Title: Proteome of untreated mouse Neuro-2a neuroblastoma cells, passage-1 control (rows 1–251 of 7545)

Neuro-2a is a mouse neuroblastoma cell line derived from neural crest neuroblasts. These unstressed cultures serve as passage-matched controls for cells that survived a simulated cryostorage failure, in which frozen stocks were thawed to about 4–10 °C for roughly a day and then refrozen, mimicking hypothermia, hypoxia and cryoprotectant exposure. This page covers the controls at the first passage of the recovery time course.

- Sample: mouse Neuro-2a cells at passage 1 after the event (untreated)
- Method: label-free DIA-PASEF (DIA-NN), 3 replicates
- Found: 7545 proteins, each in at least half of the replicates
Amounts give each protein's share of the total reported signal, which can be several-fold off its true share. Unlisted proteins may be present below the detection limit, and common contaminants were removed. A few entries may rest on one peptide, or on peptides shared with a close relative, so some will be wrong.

Histone H4 (H4c1) [P62806]: 6700 ppm; Elongation factor 1-alpha 1 (Eef1a1) [P10126]: 5800 ppm; Actin, cytoplasmic 2 (Actg1/Actb) [P63260]: 5700 ppm; ATP synthase F(1) complex catalytic subunit beta, mitochondrial (Atp5f1b) [P56480]: 5500 ppm; 10 kDa heat shock protein, mitochondrial (Hspe1) [Q64433]: 5200 ppm; Heterogeneous nuclear ribonucleoprotein A1 (Hnrnpa1) [P49312]: 4900 ppm; Histone H2B type 1-H (H2bc9/H2bc14/H2bc26/…) [Q64478]: 4600 ppm; Heat shock cognate 71 kDa protein (Hspa8) [P63017]: 4500 ppm; Histone H2A type 1-D (H2ac7/H2ac6/Hist1h2af/…) [C0HKE3]: 4500 ppm; Endoplasmic reticulum chaperone BiP (Hspa5) [P20029]: 4400 ppm; Endoplasmin (Hsp90b1) [P08113]: 4200 ppm; Histone H1.4 (H1-4) [P43274]: 3700 ppm; Histone H2A.Z (H2az1/H2az2) [P0C0S6]: 3500 ppm; Calreticulin (Calr) [P14211]: 3400 ppm; ATP synthase F(1) complex subunit alpha, mitochondrial (Atp5f1a) [Q03265]: 3400 ppm; Peptidyl-prolyl cis-trans isomerase A (Ppia) [P17742]: 3300 ppm.
60 kDa heat shock protein, mitochondrial (Hspd1) [P63038]: 3300 ppm; Heterogeneous nuclear ribonucleoprotein U (Hnrnpu) [Q8VEK3]: 3300 ppm; Glyceraldehyde-3-phosphate dehydrogenase (Gapdh) [P16858]: 3100 ppm; Stress-70 protein, mitochondrial (Hspa9) [P38647]: 3100 ppm; Galectin-1 (Lgals1) [P16045]: 3100 ppm; Heat shock protein 75 kDa, mitochondrial (Trap1) [Q9CQN1]: 3100 ppm; Actin, alpha skeletal muscle (Acta1/Acta2/Actc1/…) [P68134]: 3000 ppm; Ubiquitin-ribosomal protein eL40 fusion protein (Uba52/Rps27a/Ubb/…) [P62984]: 2900 ppm; Protein disulfide-isomerase A3 (Pdia3) [P27773]: 2900 ppm; Malate dehydrogenase, mitochondrial (Mdh2) [P08249]: 2800 ppm; Aspartate aminotransferase, mitochondrial (Got2) [P05202]: 2800 ppm; Nucleophosmin (Npm1) [Q61937]: 2700 ppm; Non-histone chromosomal protein HMG-17 (Hmgn2) [P09602]: 2600 ppm; Protein disulfide-isomerase (P4hb) [P09103]: 2600 ppm; ADP/ATP translocase 1 (Slc25a4/Slc25a5/Slc25a31) [P48962]: 2600 ppm; Calnexin (Canx) [P35564]: 2500 ppm.
Large ribosomal subunit protein P2 (Rplp2) [P99027]: 2500 ppm; Citrate synthase, mitochondrial (Cs) [Q9CZU6]: 2500 ppm; Cofilin-2 (Cfl2/Cfl1) [P45591]: 2500 ppm; Histone H1.1 (H1-1) [P43275]: 2500 ppm; Heterogeneous nuclear ribonucleoprotein A/B (Hnrnpab) [Q99020]: 2400 ppm; Polypyrimidine tract-binding protein 1 (Ptbp1) [P17225]: 2400 ppm; Peroxiredoxin-4 (Prdx4) [O08807]: 2400 ppm; Nucleolin (Ncl) [P09405]: 2300 ppm; Stress-induced-phosphoprotein 1 (Stip1) [Q60864]: 2200 ppm; Small ribosomal subunit protein uS12 (Rps23) [P62267]: 2200 ppm; Amino acid transporter heavy chain SLC3A2 (Slc3a2) [P10852]: 2200 ppm; 14-3-3 protein zeta/delta (Ywhaz) [P63101]: 2200 ppm; Tubulin beta-5 chain (Tubb5) [P99024]: 2200 ppm; 14-3-3 protein gamma (Ywhag) [P61982]: 2200 ppm; Solute carrier family 25 member 3 (Slc25a3) [Q8VEM8]: 2200 ppm; Heterogeneous nuclear ribonucleoprotein A3 (Hnrnpa3) [Q8BG05]: 2100 ppm.
Leucine-rich repeat-containing protein 59 (Lrrc59) [Q922Q8]: 2100 ppm; Fructose-bisphosphate aldolase A (Aldoa) [P05064]: 2100 ppm; Tubulin alpha-1C chain (Tuba1c/Tubal3/Tuba4a/…) [P68373]: 2100 ppm; Large ribosomal subunit protein eL6 (Rpl6) [P47911]: 2100 ppm; Aconitate hydratase, mitochondrial (Aco2) [Q99KI0]: 2000 ppm; Alpha-enolase (Eno1) [P17182]: 2000 ppm; Large ribosomal subunit protein uL24 (Rpl26) [P61255]: 2000 ppm; ATP synthase F(1) complex subunit delta, mitochondrial (Atp5f1d) [Q9D3D9]: 2000 ppm; ADP/ATP translocase 2 (Slc25a5) [P51881]: 2000 ppm; Enhancer of rudimentary homolog (Erh) [P84089]: 2000 ppm; Eukaryotic initiation factor 4A-I (Eif4a1/Eif4a2) [P60843]: 2000 ppm; RNA-binding protein FUS (Fus) [P56959]: 2000 ppm; Calmodulin-2 (Calm2/Calm3/Calm1) [P0DP27]: 2000 ppm; Small ribosomal subunit protein eS19 (Rps19) [Q9CZX8]: 2000 ppm; Elongation factor 2 (Eef2) [P58252]: 1900 ppm; Brain acid soluble protein 1 (Basp1) [Q91XV3]: 1900 ppm.
L-lactate dehydrogenase A chain (Ldha) [P06151]: 1900 ppm; Heat shock protein HSP 90-alpha (Hsp90aa1) [P07901]: 1900 ppm; Probable ATP-dependent RNA helicase DDX5 (Ddx5) [Q61656]: 1900 ppm; ATP synthase peripheral stalk subunit d, mitochondrial (Atp5pd) [Q9DCX2]: 1900 ppm; Large ribosomal subunit protein uL23 (Rpl23a) [P62751]: 1900 ppm; Non-selective voltage-gated ion channel VDAC1 (Vdac1) [Q60932]: 1900 ppm; NADH-cytochrome b5 reductase 3 (Cyb5r3) [Q9DCN2]: 1800 ppm; Stathmin (Stmn1) [P54227]: 1800 ppm; Tubulin beta-3 chain (Tubb3) [Q9ERD7]: 1800 ppm; Vesicle-associated membrane protein-associated protein A (Vapa) [Q9WV55]: 1800 ppm; Large ribosomal subunit protein uL11 (Rpl12) [P35979]: 1800 ppm; Heterogeneous nuclear ribonucleoprotein K (Hnrnpk) [P61979]: 1700 ppm; Large ribosomal subunit protein eL22 (Rpl22) [P67984]: 1700 ppm; Lysosome-associated membrane glycoprotein 1 (Lamp1) [P11438]: 1700 ppm; Prohibitin 1 (Phb1) [P67778]: 1700 ppm; ATP synthase F(0) complex subunit 8 (Mtatp8) [P03930]: 1700 ppm.
Thioredoxin-dependent peroxide reductase, mitochondrial (Prdx3) [P20108]: 1700 ppm; Heterogeneous nuclear ribonucleoprotein H (Hnrnph1) [O35737]: 1600 ppm; Small ribosomal subunit protein eS25 (Rps25) [P62852]: 1600 ppm; GTP-binding nuclear protein Ran (Ran) [P62827]: 1500 ppm; CD63 antigen (Cd63) [P41731]: 1500 ppm; Small ribosomal subunit protein uS10 (Rps20) [P60867]: 1500 ppm; U4/U6.U5 small nuclear ribonucleoprotein 27 kDa protein (Snrnp27) [Q8K194]: 1500 ppm; H2B.U histone 2 (H2bu2) [Q9D2U9]: 1500 ppm; Cytochrome c oxidase subunit 4 isoform 1, mitochondrial (Cox4i1) [P19783]: 1500 ppm; Non-selective voltage-gated ion channel VDAC3 (Vdac3) [Q60931]: 1500 ppm; Serine/arginine-rich splicing factor 7 (Srsf7) [Q8BL97]: 1500 ppm; Histone H1.0 (H1-0) [P10922]: 1500 ppm; Isocitrate dehydrogenase [NAD] subunit alpha, mitochondrial (Idh3a) [Q9D6R2]: 1500 ppm; Large ribosomal subunit protein uL1 (Rpl10a) [P53026]: 1500 ppm; Small ribosomal subunit protein eS8 (Rps8) [P62242]: 1500 ppm; Protein disulfide-isomerase A6 (Pdia6) [Q922R8]: 1400 ppm.
Large ribosomal subunit protein eL8 (Rpl7a) [P12970]: 1400 ppm; ATP synthase F(0) complex subunit e, mitochondrial (Atp5me) [Q06185]: 1400 ppm; Serine/arginine-rich splicing factor 3 (Srsf3) [P84104]: 1400 ppm; Large ribosomal subunit protein eL27 (Rpl27) [P61358]: 1400 ppm; Thioredoxin (Txn) [P10639]: 1400 ppm; Serine/arginine-rich splicing factor 6 (Srsf6/Srsf4) [Q3TWW8]: 1400 ppm; Cytochrome c oxidase subunit NDUFA4 (Ndufa4) [Q62425]: 1400 ppm; Heterogeneous nuclear ribonucleoprotein Q (Syncrip) [Q7TMK9]: 1400 ppm; Serine hydroxymethyltransferase, mitochondrial (Shmt2) [Q9CZN7]: 1400 ppm; Small ribosomal subunit protein uS13 (Rps18) [P62270]: 1400 ppm; Macrophage migration inhibitory factor (Mif) [P34884]: 1400 ppm; Myosin light polypeptide 6 (Myl6) [Q60605]: 1400 ppm; Large ribosomal subunit protein uL15 (Rpl27a) [P14115]: 1400 ppm; Prelamin-A/C (Lmna) [P48678]: 1400 ppm; NHP2-like protein 1 (Snu13) [Q9D0T1]: 1300 ppm; Large ribosomal subunit protein eL15 (Rpl15) [Q9CZM2]: 1300 ppm.
Large ribosomal subunit protein uL5 (Rpl11) [Q9CXW4]: 1300 ppm; Non-selective voltage-gated ion channel VDAC2 (Vdac2) [Q60930]: 1300 ppm; Hypoxia up-regulated protein 1 (Hyou1) [Q9JKR6]: 1300 ppm; Peroxiredoxin-1 (Prdx1) [P35700]: 1300 ppm; Small ribosomal subunit protein uS11 (Rps14) [P62264]: 1300 ppm; Ras-related protein Rap-1A (Rap1a/Rap1b) [P62835]: 1300 ppm; MARCKS-related protein (Marcksl1) [P28667]: 1300 ppm; Nucleosome assembly protein 1-like 1 (Nap1l1) [P28656]: 1300 ppm; Heterogeneous nuclear ribonucleoproteins C1/C2 (Hnrnpc) [Q9Z204]: 1200 ppm; Large ribosomal subunit protein eL13 (Rpl13) [P47963]: 1200 ppm; High mobility group protein B2 (Hmgb2/Hmgb1) [P30681]: 1200 ppm; Splicing factor, proline- and glutamine-rich (Sfpq) [Q8VIJ6]: 1200 ppm; Heterogeneous nuclear ribonucleoprotein M (Hnrnpm) [Q9D0E1]: 1200 ppm; Ras-related protein Rab-7a (Rab7a) [P51150]: 1200 ppm; Large ribosomal subunit protein uL4 (Rpl4) [Q9D8E6]: 1200 ppm; Nucleoside diphosphate kinase A (Nme1) [P15532]: 1200 ppm.
Cathepsin D (Ctsd) [P18242]: 1200 ppm; ATP synthase peripheral stalk subunit OSCP, mitochondrial (Atp5po) [Q9DB20]: 1200 ppm; Transgelin-2 (Tagln2) [Q9WVA4]: 1200 ppm; Ras-related protein Rab-15 (Rab15) [Q8K386]: 1200 ppm; Small ribosomal subunit protein eS12 (Rps12) [P63323]: 1200 ppm; Cullin-associated NEDD8-dissociated protein 2 (Cand2) [Q6ZQ73]: 1200 ppm; Large ribosomal subunit protein bL12m (Mrpl12) [Q9DB15]: 1100 ppm; Dolichyl-diphosphooligosaccharide--protein glycosyltransferase 48 kDa subunit (Ddost) [O54734]: 1100 ppm; Heterogeneous nuclear ribonucleoprotein D0 (Hnrnpd) [Q60668]: 1100 ppm; Tropomyosin alpha-4 chain (Tpm4/Tpm2/Tpm3/…) [Q6IRU2]: 1100 ppm; Protein disulfide-isomerase A4 (Pdia4) [P08003]: 1100 ppm; Profilin-1 (Pfn1) [P62962]: 1100 ppm; THO complex subunit 4 (Alyref) [O08583]: 1100 ppm; Succinyl-CoA:3-ketoacid coenzyme A transferase 1, mitochondrial (Oxct1) [Q9D0K2]: 1100 ppm; La-related protein 1 (Larp1) [Q6ZQ58]: 1100 ppm; Dynein light chain 2, cytoplasmic (Dynll2/Dynll1) [Q9D0M5]: 1100 ppm.
Small ribosomal subunit protein eS6 (Rps6) [P62754]: 1100 ppm; Ras-related protein Rab-11A (Rab11a/Rab11b) [P62492]: 1100 ppm; Small ribosomal subunit protein eS4 (Rps4x) [P62702]: 1100 ppm; Large ribosomal subunit protein uL18 (Rpl5) [P47962]: 1100 ppm; Large ribosomal subunit protein uL10 (Rplp0) [P14869]: 1100 ppm; Large ribosomal subunit protein uL22 (Rpl17) [Q9CPR4]: 1100 ppm; Ras-related protein Rab-10 (Rab10) [P61027]: 1100 ppm; Isoleucine--tRNA ligase, cytoplasmic (Iars1) [Q8BU30]: 1100 ppm; Small ribosomal subunit protein uS2 (Rpsa) [P14206]: 1100 ppm; Cytochrome c oxidase subunit 5A, mitochondrial (Cox5a) [P12787]: 1100 ppm; Small ribosomal subunit protein uS4 (Rps9) [Q6ZWN5]: 1100 ppm; Ubiquitin carboxyl-terminal hydrolase isozyme L1 (Uchl1) [Q9R0P9]: 1100 ppm; RNA-binding motif protein, X chromosome (Rbmx/Rbmxl1) [Q9WV02]: 1100 ppm; ELAV-like protein 1 (Elavl1) [P70372]: 1100 ppm; Elongation factor 1-beta (Eef1b) [O70251]: 1100 ppm; Small ribosomal subunit protein uS3 (Rps3) [P62908]: 1100 ppm.
Small ribosomal subunit protein uS8 (Rps15a) [P62245]: 1000 ppm; Cytochrome b-c1 complex subunit 1, mitochondrial (Uqcrc1) [Q9CZ13]: 1000 ppm; Clathrin heavy chain 1 (Cltc) [Q68FD5]: 1000 ppm; Prohibitin-2 (Phb2) [O35129]: 1000 ppm; Hsc70-interacting protein (St13) [Q99L47]: 1000 ppm; Peptidyl-prolyl cis-trans isomerase B (Ppib) [P24369]: 1000 ppm; Dolichyl-diphosphooligosaccharide--protein glycosyltransferase subunit 1 (Rpn1) [Q91YQ5]: 1000 ppm; Acetyl-CoA acetyltransferase, mitochondrial (Acat1) [Q8QZT1]: 1000 ppm; Small ubiquitin-related modifier 2 (Sumo2/Sumo3) [P61957]: 1000 ppm; Embigin (Emb) [P21995]: 1000 ppm; Histone H3.2 (H3c2/H3-5/H3-3a/…) [P84228]: 1000 ppm; Serine/arginine-rich splicing factor 1 (Srsf1) [Q6PDM2]: 990 ppm; Translocon-associated protein subunit alpha (Ssr1) [Q9CY50]: 990 ppm; Nucleoside diphosphate kinase B (Nme2) [Q01768]: 990 ppm; Heterogeneous nuclear ribonucleoprotein A0 (Hnrnpa0) [Q9CX86]: 990 ppm; Adenosine 5'-monophosphoramidase HINT1 (Hint1) [P70349]: 990 ppm.
Ferritin light chain 1 (Ftl1) [P29391]: 980 ppm; ATP synthase F(1) complex subunit gamma, mitochondrial (Atp5f1c) [Q91VR2]: 980 ppm; Chromobox protein homolog 3 (Cbx3) [P23198]: 970 ppm; Protein transport protein Sec61 subunit beta (Sec61b) [Q9CQS8]: 970 ppm; Non-POU domain-containing octamer-binding protein (Nono) [Q99K48]: 970 ppm; Bifunctional methylenetetrahydrofolate dehydrogenase/cyclohydrolase, mitochondrial (Mthfd2) [P18155]: 970 ppm; Dynein light chain 1, cytoplasmic (Dynll1) [P63168]: 970 ppm; Small ribosomal subunit protein uS14 (Rps29) [P62274]: 960 ppm; Large ribosomal subunit protein uL6 (Rpl9) [P51410]: 950 ppm; SERPINE1 mRNA-binding protein 1 (Serbp1) [Q9CY58]: 950 ppm; T-complex protein 1 subunit theta (Cct8) [P42932]: 950 ppm; Lamin-B1 (Lmnb1) [P14733]: 950 ppm; Matrin-3 (Matr3) [Q8K310]: 940 ppm; Histone-binding protein RBBP7 (Rbbp7) [Q60973]: 940 ppm; Basigin (Bsg) [P18572]: 940 ppm; Polypyrimidine tract-binding protein 3 (Ptbp3/Ptbp1) [Q8BHD7]: 930 ppm.
Peroxiredoxin-2 (Prdx2) [Q61171]: 920 ppm; Proliferation-associated protein 2G4 (Pa2g4) [P50580]: 920 ppm; Small ribosomal subunit protein eS1 (Rps3a) [P97351]: 920 ppm; Ornithine aminotransferase, mitochondrial (Oat) [P29758]: 910 ppm; Cytochrome c oxidase subunit 7C, mitochondrial (Cox7c) [P17665]: 910 ppm; Spliceosome RNA helicase Ddx39b (Ddx39b) [Q9Z1N5]: 900 ppm; Reticulon-3 (Rtn3) [Q9ES97]: 900 ppm; Integrin beta-1 (Itgb1) [P09055]: 900 ppm; ATPase inhibitor, mitochondrial (Atp5if1) [O35143]: 890 ppm; Transmembrane 9 superfamily member 4 (Tm9sf4) [Q8BH24]: 890 ppm; Proteasome subunit alpha type-5 (Psma5) [Q9Z2U1]: 890 ppm; Cytochrome c oxidase subunit 5B, mitochondrial (Cox5b) [P19536]: 880 ppm; Small ribosomal subunit protein eS10 (Rps10) [P63325]: 880 ppm; Myosin-9 (Myh9) [Q8VDD5]: 880 ppm; Synaptic vesicle membrane protein VAT-1 homolog (Vat1) [Q62465]: 880 ppm; ATPase family gene 2 protein homolog A (Afg2a) [Q3UMC0]: 880 ppm.
ATP synthase F(0) complex subunit k, mitochondrial (Atp5mk) [Q78IK2]: 880 ppm; Eukaryotic translation initiation factor 1A, X-chromosomal (Eif1ax/Eif1a) [Q8BMJ3]: 870 ppm; Microtubule-associated protein 1 light chain 3 beta (Map1lc3b) [Q9CQV6]: 870 ppm; Cytochrome b-c1 complex subunit 2, mitochondrial (Uqcrc2) [Q9DB77]: 860 ppm; Importin subunit beta-1 (Kpnb1) [P70168]: 860 ppm; Endoplasmic reticulum resident protein 29 (Erp29) [P57759]: 860 ppm; D-3-phosphoglycerate dehydrogenase (Phgdh) [Q61753]: 860 ppm; Large ribosomal subunit protein eL19 (Rpl19) [P84099]: 850 ppm; Filamin-B (Flnb) [Q80X90]: 850 ppm; Poly(rC)-binding protein 1 (Pcbp1) [P60335]: 850 ppm; Splicing factor U2AF 65 kDa subunit (U2af2) [P26369]: 850 ppm; T-complex protein 1 subunit eta (Cct7) [P80313]: 850 ppm; Filamin-A (Flna) [Q8BTM8]: 840 ppm; KH domain-containing, RNA-binding, signal transduction-associated protein 2 (Khdrbs2/Khdrbs1/Khdrbs3) [Q9WU01]: 840 ppm; Ras-related protein Rab-1A (Rab1a) [P62821]: 840 ppm; ATP synthase peripheral stalk subunit b, mitochondrial (Atp5pb) [Q9CQQ7]: 830 ppm.
Ectonucleotide pyrophosphatase/phosphodiesterase family member 3 (Enpp3) [Q6DYE8]: 830 ppm; Electron transfer flavoprotein subunit alpha, mitochondrial (Etfa) [Q99LC5]: 830 ppm; 14-3-3 protein theta (Ywhaq) [P68254]: 830 ppm; Polyadenylate-binding protein 1 (Pabpc1/Pabpc1l) [P29341]: 830 ppm; Cytochrome b-c1 complex subunit 7 (Uqcrb) [Q9D855]: 820 ppm; T-complex protein 1 subunit delta (Cct4) [P80315]: 820 ppm; RNA-binding protein 3 (Rbm3) [O89086]: 810 ppm; Pyruvate dehydrogenase E1 component subunit alpha, somatic form, mitochondrial (Pdha1) [P35486]: 810 ppm; Nucleolar RNA helicase 2 (Ddx21) [Q9JIK5]: 810 ppm; Large ribosomal subunit protein uL2 (Rpl8) [P62918]: 810 ppm; MICOS complex subunit Mic60 (Immt) [Q8CAQ8]: 810 ppm; Ubiquitin-like FUBI-ribosomal protein eS30 fusion protein (Fau) [P62862]: 800 ppm; Small nuclear ribonucleoprotein G (Snrpg) [P62309]: 800 ppm; Guanine nucleotide-binding protein G(I)/G(S)/G(O) subunit gamma-5 (Gng5) [Q80SZ7]: 800 ppm; Elongation factor 1-gamma (Eef1g) [Q9D8N0]: 790 ppm; Y-box-binding protein 1 (Ybx1) [P62960]: 790 ppm.
CDGSH iron-sulfur domain-containing protein 1 (Cisd1) [Q91WS0]: 790 ppm; Lysosome-associated membrane glycoprotein 2 (Lamp2) [P17047]: 790 ppm; Large ribosomal subunit protein eL29 (Rpl29) [P47915]: 790 ppm; Elongation factor 1-delta (Eef1d) [P57776]: 790 ppm; Guanine nucleotide-binding protein G(I)/G(S)/G(T) subunit beta-2 (Gnb2/Gnb3/Gnb1) [P62880]: 790 ppm; Ras GTPase-activating protein-binding protein 1 (G3bp1) [P97855]: 790 ppm; Malate dehydrogenase, cytoplasmic (Mdh1) [P14152]: 790 ppm; Glucosidase 2 subunit beta (Prkcsh) [O08795]: 780 ppm; Cytochrome c oxidase subunit 6C (Cox6c) [Q9CPQ1]: 780 ppm; Microtubule-associated protein 1B (Map1b) [P14873]: 780 ppm; Aspartate--tRNA ligase, cytoplasmic (Dars1) [Q922B2]: 780 ppm.

Values are shares of total protein intensity, not absolute amounts. The most abundant proteins are core histones, elongation factor 1-alpha, cytoplasmic actin, ATP synthase subunits and chaperones of the endoplasmic reticulum and mitochondria, as expected for a proliferating cell line. The alpha-actin entry probably reflects peptides shared with cytoplasmic actins rather than muscle actin.